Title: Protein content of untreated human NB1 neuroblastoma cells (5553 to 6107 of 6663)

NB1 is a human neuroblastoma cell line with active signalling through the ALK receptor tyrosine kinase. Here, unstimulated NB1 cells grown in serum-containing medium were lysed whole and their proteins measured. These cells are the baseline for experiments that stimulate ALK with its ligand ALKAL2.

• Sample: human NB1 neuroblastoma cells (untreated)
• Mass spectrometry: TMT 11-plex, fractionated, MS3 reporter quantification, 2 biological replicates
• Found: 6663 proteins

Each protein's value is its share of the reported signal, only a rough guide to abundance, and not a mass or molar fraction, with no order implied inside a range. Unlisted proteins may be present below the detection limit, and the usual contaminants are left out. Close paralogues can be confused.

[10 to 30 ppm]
ABHD17B; ABHD5; ABI1; ABTB2; ACADS; ACP6; ACVR1; ADAM9; ADARB1; ADAT3; ADCY9; ADPRHL1; AFG2B; AFTPH; AGTRAP; AK4; AKR1C3; ALDH1A2; ALG11; ALG13; ALKBH2; AMFR; ANAPC2; ANKRD27; ANXA1; AP1AR; AP3S2; AP4M1; APIP; APOBEC3B.
APOE; ARHGAP12; ARK2N; ARL1; ARRB2; ARV1; ATAT1; ATF1; ATF2; ATG2A; AUTS2; AZI2; B3GNT9; BAP1; BBX; BCL10; BCL7C; BET1; BICRA; BLOC1S2; BOD1; BRCA1; BRCA2; BRK1; BTBD1; BTRC; C11orf54; C1orf21; C2CD2L; C5orf22.
C8orf33; C9orf72; CACNG8; CACUL1; CADM4; CALCOCO1; CASKIN1; CCDC102A; CCDC127; CCDC137; CCDC186; CCNB1; CCNY; CD82; CD99L2; CDAN1; CDC123; CDH6; CDK5RAP2; CDKN1A; CDKN1C; CDKN2AIPNL; CECR2; CEP164; CEP170B; CEP192; CEP68; CEP83; CERS6; CES2.
CFAP100; CFAP36; CHRNA5; CIAO2A; CIBAR1; CLK4; CLN3; CNTFR; COA1; COG6; COMMD7; COMMD8; COQ7; CORO2B; COX20; CPT1C; CPXM1; CRCP; CREB1; CRTC2; CSNK1E; CSNK1G1; CUX2; CXXC1; CYTH3; D2HGDH; DAP; DAPK3; DCAF16; DCHS1.
DCUN1D3; DDHD1; DDHD2; DDX19B; DENND5B; DEPDC5; DERL1; DGKA; DHCR24; DIP2A; DKK3; DLL1; DNAJC14; DOP1A; DPH1; DPM3; DPYD; DTNA; DTX3; DUSP3; DYNC2I1; E2F3; EBF1; EID2; ELP5; EMC10; EMILIN2; EPHA7; EPHB2; ERI1.
EVI5; EXOSC8; F2R; F8A1; FADS3; FAM118B; FAM167A; FAM171A2; FAM3A; FAM8A1; FAM98C; FANCF; FBXL19; FBXO21; FBXO30; FBXO45; FBXO7; FEM1B; FLNC; FLRT3; FNIP1; FRMD4B; FRY; FSAF1; GALNT13; GATD1; GGCX; GINS3; GM2A; GNA12.
GNG12; GNG5; GPAT4; GPR158; GPS2; GRK3; GRN; GSKIP; GSTT2; GTF2H2; GTPBP6; GTPBP8; GUCY1A1; GUSB; H3-3A; H3C1; HCFC2; HCN2; HDAC5; HELZ2; HGSNAT; HMGA1; HRH1; IBTK; INPP5A; INSRR; INTS8; INTS9; ISLR; ISYNA1.
ITGA3; ITM2C; JARID2; JMJD1C; JUNB; JUND; KBTBD7; KDM2B; KDM3A; KDM6A; KDR; KHDC4; KIAA1586; KIF1C; KLF13; KLHL20; KLHL22; KRT19; KXD1; LAMC1; LDAF1; LETMD1; LIG4; LIN37; LONRF2; LRRC41; LYRM7; MACROD1; MAGI3; MALSU1.
MAML3; MAP1LC3B2; MAP2K4; MAPK12; MARCHF6; MARS2; MAZ; MBIP; MBNL1; MBNL2; MBTD1; MCM10; MEAK7; MED29; METTL17; MFAP3; MGAT4B; MGRN1; MIF4GD; MLLT10; MMS22L; MPHOSPH9; MRPL10; MRPL16; MRPL18; MSMO1; MTERF3; MTMR12; MTNAP1; MTRF1L.
MTUS1; MYNN; MZT2B; NAA20; NAA30; NAAA; NAF1; NBEAL2; NCAPH2; NCOA3; NCOA6; NECTIN3; NEU3; NFAT5; NFATC3; NFIA; NFIB; NFIC; NFYC; NGRN; NID1; NIPSNAP3B; NKAP; NKAPD1; NOL4; NOL4L; NR2C2AP; NR2F1; NSMCE1; NSUN4.
NTAN1; NTHL1; NUB1; NUBP1; NUDT12; NUDT16; NUDT19; OARD1; OFD1; OSBPL5; PACC1; PAM16; PANX1; PAXIP1; PCBD1; PCDH17; PCDHA6; PCDHA9; PCDHB9; PCNX3; PDCD2; PDE3A; PDE4B; PDE6D; PDK2; PDZRN3; PFKFB3; PHACTR2; PHACTR3; PHF1.
PHRF1; PIAS1; PIGM; PIGO; PIGQ; PIGX; PKD2; PLD6; PLEKHG3; PMF1; PODXL; POLR3H; POMGNT2; POU2F1; PPP1CC; PPP1R11; PPP1R3D; PPP3CC; PRDM10; PRDM2; PRIM2; PRKAG2; PRKG1; PRR12; PSME4; PTBP3; PTPRE; PTTG1IP; PYROXD1; RAB11FIP3.
RAB11FIP5; RAB12; RAB3IL1; RAB4B; RAB8B; RAB9A; RABAC1; RAD1; RAD51AP1; RAD51C; RALBP1; RALGAPA2; RANBP10; RARA; RBMXL1; RERE; RIMS3; RIOK2; RNF145; RNF34; ROMO1; RP9; RPL26; RPP25L; RSAD1; RSBN1L; RWDD4; RXRA; RXRB; SCAMP5.
SENP7; SEPTIN10; SERPINB8; SETD5; SFT2D2; SFT2D3; SGO2; SGPP1; SIGMAR1; SIK3; SIPA1L2; SKA3; SLC18A2; SLC25A14; SLC25A29; SLC27A1; SLC35E1; SLC35G2; SLC39A11; SLC41A3; SLC5A6; SLC8A1; SLC8A2; SLCO4A1; SMAP2; SMARCAL1; SMYD3; SNIP1; SNRNP27; SNX15.
SNX16; SNX19; SNX25; SNX8; SOX12; SP1; SPATA20; SPCS1; SPIN2A; SPINDOC; SPNS1; SPOUT1; SRC; SRP19; SRRM3; SSBP2; SSTR2; ST7; ST8SIA2; STAT2; STAT5A; STMN2; STX10; STX2; STX3; SULT4A1; SUV39H2; SV2C; SVIP; SYF2.
SYNGR1; SZRD1; TADA2B; TAF4; TAF6; TARS3; TBC1D9; TCAF2; TERF1; TET2; TFAP4; TIA1; TIMP2; TIPIN; TK2; TLE3; TLK1; TMCC3; TMEM108; TMEM120A; TMEM120B; TMEM169; TMEM179B; TMEM209; TMEM237; TMEM245; TMEM259; TMEM260; TMEM51; TMEM87B.
TMEM9; TMUB1; TMUB2; TNKS; TNRC18; TOGARAM2; TOMM5; TRAF5; TRIM27; TRIM32; TRIM65; TRPM7; TSC22D4; TSPAN14; TSPYL2; TSPYL4; TSSC4; TTC14; TTC4; TTC9B; TTF1; TUBA8; TUBB2A; TUBB4B; TULP3; TUT7; TWNK; UBE2A; UBE2B; UBE2E1.
UBE2E3; UBE2L6; UBE2V1; UBE3B; UBN2; UGGT2; ULK3; UNKL; UPF3A; VAMP2; VAMP3; VKORC1L1; VLDLR; VMA22; WBP2; WDR7; WDR83; WDR89; WLS; XKR7; YIPF6; YOD1; ZBED1; ZBED3; ZBTB1; ZBTB18; ZBTB2; ZBTB21; ZBTB33; ZDBF2.
ZFP62; ZFPM1; ZHX3; ZNF106; ZNF280D; ZNF316; ZNF423; ZNF445; ZNF503; ZNF511; ZNF579; ZNF593; ZNRD2; ZNRF2; ZYG11B.